## Glycine max Hyaluronan/mRNA-binding protein domain-containing protein (LOC100814825) [I1N466]

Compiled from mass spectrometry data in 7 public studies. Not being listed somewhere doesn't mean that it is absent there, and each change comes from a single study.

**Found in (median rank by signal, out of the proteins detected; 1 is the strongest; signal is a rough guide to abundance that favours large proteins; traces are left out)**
  radicle: rank 430 of 3100 (1 study)
  seed: rank 700 of 3500 (1 study)
  tempeh (microbial community with Glycine max): rank 490 of 1100 (1 study)
  root: rank 1100 of 5500 (1 study)
  alternative protein food: rank 1700 of 4300 (1 study)
  leaf: rank 2000 of 4500 (2 studies, 1000 to 3000)

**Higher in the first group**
  50 mM CaCl2 vs water [radicles of germinating soybean seeds]: 1.8-fold (n=3)